Cftr, Cystic fibrosis transmembrane conductance regulator in Mus musculus

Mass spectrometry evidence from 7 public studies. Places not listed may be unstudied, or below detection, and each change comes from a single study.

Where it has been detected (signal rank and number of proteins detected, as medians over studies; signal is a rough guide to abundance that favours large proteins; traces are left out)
retina [#3500 of 7300 (1 study)]
colon epithelial cells [#4600 of 7700 (1 study)]
intestinal epithelial cells [#4500 of 7300 (1 study)]

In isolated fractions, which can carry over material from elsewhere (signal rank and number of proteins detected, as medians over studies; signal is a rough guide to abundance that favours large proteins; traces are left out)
hippocampus, synaptic membranes [#150 of 2900 (1 study)]
prefrontal cortex, synaptic membranes [#200 of 3100 (1 study)]
cerebellum, synaptic membranes [#270 of 3000 (1 study)]
striatum, synaptic membranes [#680 of 3000 (1 study)]

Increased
cultured Kras-driven mouse cancer cells (PMXS vector control line) | 24 h starvation vs untreated | 2x (n=3)
liver of male C57BL/6 mice | NPLC0393 vs no NPLC0393, both with CCl4 | 1.4x (n=3)

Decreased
EpCAM+ colonic epithelial cells sorted from distal colon of C57BL/6 mice | wild-type C. rodentium-attached cells (6 dpi) vs uninfected | 2.3x (n=3)
EpCAM+ colonic epithelial cells sorted from distal colon of C57BL/6 mice | CRM12 C. rodentium-attached cells (6 dpi) vs uninfected | 1.8x (n=3)
EpCAM+ colonic epithelial cells sorted from distal colon of C57BL/6 mice | C. rodentium-attached vs non-attached cells, wild-type infection at 6 dpi | 2.2x (n=3)
EpCAM+ colonic epithelial cells sorted from distal colon of C57BL/6 mice | C. rodentium-attached vs non-attached cells, CRM12 infection at 6 dpi | 1.8x (n=3)
liver of male C57BL/6 mice | CCl4 vs olive oil control | 1.3x (n=3)

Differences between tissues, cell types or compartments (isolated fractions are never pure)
Mus musculus synaptic membranes | cerebellum vs hippocampus, males | 1.6x lower (n=4)